**Homo sapiens C12orf75, Overexpressed in colon carcinoma 1 protein**

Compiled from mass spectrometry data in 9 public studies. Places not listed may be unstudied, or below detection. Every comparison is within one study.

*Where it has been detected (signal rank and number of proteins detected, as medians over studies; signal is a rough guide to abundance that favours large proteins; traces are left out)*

• K029A cells: rank 2700 of 6300 (1 study)
• Hs 578T cells: rank 2800 of 5800 (1 study)
• proximal tubular epithelial cells: rank 3000 of 6400 (1 study)
• gingival fibroblasts (Homo sapiens with Human alphaherpesvirus 1): rank 3000 of 5200 (1 study)
• ARPE-19 cells: rank 4600 of 8300 (1 study)
• HCT116 cells: rank 5000 of 8300 (1 study)

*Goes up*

• human Ff-I01 iPSCs differentiated into hepatocyte-like cells in 2D culture; day 9 of differentiation vs day 0 iPSCs: 6.3× (n=3)
• human Ff-I01 iPSCs differentiated into hepatocyte-like cells in 2D culture; day 11 of differentiation vs day 0 iPSCs: 13× (n=3)
• human Ff-I01 iPSCs differentiated into hepatocyte-like cells in 2D culture; day 13 of differentiation vs day 0 iPSCs: 25× (n=3)
• human Ff-I01 iPSCs differentiated into hepatocyte-like cells in 2D culture; day 17 of differentiation vs day 0 iPSCs: 57× (n=2)
• human Ff-I01 iPSCs differentiated into hepatocyte-like cells in 2D culture; day 21 of differentiation vs day 0 iPSCs: 24× (n=3)

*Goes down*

• infrarenal abdominal aorta tissue from human adults; aneurysm tissue without thrombus vs control aorta: 2.2× (n=5)
• human NCI-H1944 lung adenocarcinoma cells; IFN-γ (48 h) vs no IFN-γ, both with negative control siRNA: 1.4× (n=3)
• human NCI-H1944 lung adenocarcinoma cells; IFN-γ (48 h) vs no IFN-γ, both with PTP4A1 siRNA: 1.8× (n=3)